Cox6a1, Cytochrome c oxidase subunit 6A1, mitochondrial, Rattus norvegicus

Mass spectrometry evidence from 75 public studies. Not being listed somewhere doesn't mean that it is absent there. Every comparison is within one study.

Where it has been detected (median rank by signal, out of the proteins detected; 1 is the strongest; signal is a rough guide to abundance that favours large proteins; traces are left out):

• kidney tubules [rank 210 of 5900 (1 study)]
• ovary [rank 140 of 2400 (1 study)]
• primary hepatocytes [rank 140 of 2200 (1 study)]
• cerebellar white matter [rank 230 of 4900 (1 study)]
• cerebellum molecular layer [rank 280 of 5100 (1 study)]
• medial amygdala [rank 380 of 4500 (1 study)]
• left ventricle [rank 440 of 5400 (1 study)]
• spinal dorsal horn [rank 270 of 1700 (1 study)]
• right ventricle [rank 420 of 3200 (2 studies, 200 to 640)]
• neocortex [rank 440 of 3300 (1 study)]
• heart left ventricle [rank 440 of 2800 (3 studies, 160 to 680)]
• heart [rank 380 of 2100 (14 studies, middle half 300 to 830)]
• atrial cardiomyocytes [rank 640 of 4400 (1 study)]
• right atrium [rank 780 of 5700 (1 study)]
• left atrium [rank 800 of 5600 (1 study)]
• hippocampus [rank 740 of 4200 (8 studies, middle half 500 to 1600)]
• bone marrow mesenchymal stromal cells [rank 1000 of 7300 (1 study)]
• visual cortex [rank 540 of 1900 (1 study)]
• colon [rank 540 of 1800 (1 study)]
• glomerulus [rank 1100 of 6200 (1 study)]
• brain [rank 780 of 3100 (8 studies, middle half 560 to 1200)]
• kidney [rank 880 of 4000 (6 studies, 470 to 3000)]
• INS-1 cells [rank 1000 of 5000 (1 study)]
• cochlea [rank 640 of 2000 (1 study)]
• liver [rank 780 of 2800 (11 studies, middle half 690 to 1100)]
• cardiac fibroblasts [rank 840 of 2800 (1 study)]
• PC12 cells [rank 980 of 3600 (1 study)]
• cortical neurons [rank 1200 of 4700 (1 study)]
• biotube graft [rank 750 of 1600 (1 study)]
• muscle [rank 750 of 1400 (1 study)]
• nucleus accumbens [rank 1600 of 5900 (2 studies, 410 to 2800)]
• testis [rank 1300 of 3000 (4 studies, 980 to 3400)]
• astrocytes [rank 1400 of 3700 (1 study)]
• heart ventricle [rank 1100 of 2100 (1 study)]
• medial prefrontal cortex [rank 1600 of 4500 (1 study)]
• frontal cortex [rank 1900 of 5800 (2 studies, 710 to 3200)]
• RCS cells [rank 1600 of 3400 (1 study)]
• INS-1E cells [rank 3000 of 10000 (1 study)]
• lateral septum [rank 1900 of 3800 (1 study)]
• cardiomyocytes [rank 2000 of 4000 (3 studies, 410 to 3600)]
• thymus [rank 2100 of 3800 (1 study)]
• primitive heart tube [rank 3300 of 7100 (1 study)]
• cultured neuronal cells [rank 3100 of 6300 (1 study)]
• neurointermediate lobe of pituitary [rank 3900 of 6800 (1 study)]
• heart primordium [rank 4300 of 7200 (1 study)]

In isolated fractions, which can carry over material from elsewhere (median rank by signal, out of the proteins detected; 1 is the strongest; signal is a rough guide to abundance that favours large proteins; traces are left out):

• spermatids, manchette [rank 32 of 1700 (1 study)]
• INS-1E cells, nucleus [rank 660 of 9300 (1 study)]
• liver, microsomes [rank 740 of 5400 (1 study)]
• hippocampus, synaptoneurosomes [rank 840 of 3800 (1 study)]
• L6 myoblasts, membranes [rank 1700 of 6200 (1 study)]
• INS-1E cells, membranes [rank 2600 of 9300 (1 study)]

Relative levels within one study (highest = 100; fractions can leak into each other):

• left ventricle 100, right ventricle 52, left atrium 36, right atrium 29
• heart 100, brain 95, kidney 95, testis 40, down to lung 10
• kidney 100, brain 87, liver 63, testis 47
• fractions of INS-1E cells: nucleus 100, whole 11, membranes 10

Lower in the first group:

• membrane-enriched fraction of rat L6 myoblast cell line differentiated into myotubes | 7-day myotubes vs undifferentiated myoblasts | 1.6x (n=3)
• liver of rats | semaglutide vs untreated, in ZSF1 obese HFpEF rats | 2.1x (n=5)
• neonatal rat ventricular myocytes in culture | Tbx18 transduction vs GFP transduction | 1.6x (n=5)
• rat RCS chondrosarcoma cells | Torin1 vs untreated, wild type | 2.2x (n=4)

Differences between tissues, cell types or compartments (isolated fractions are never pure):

• Rattus norvegicus | cardiac fibroblasts vs cardiomyocytes | 4.6x higher (n=3)
• Rattus norvegicus INS-1E cells | nucleus vs total lysate | 8.8x higher (n=3)
• Rattus norvegicus | kidney vs lung | 11x higher (n=8, technical repeats)
• Rattus norvegicus | kidney vs liver | 1.5x higher (n=3)
• heart tissue of rats | left atrium vs left ventricle | 2.7x lower (n=3)
• Rattus norvegicus | liver vs brain | 2.7x lower (n=8, technical repeats)
• Rattus norvegicus | skeletal muscle vs heart | quantified only in heart (n=8, technical repeats)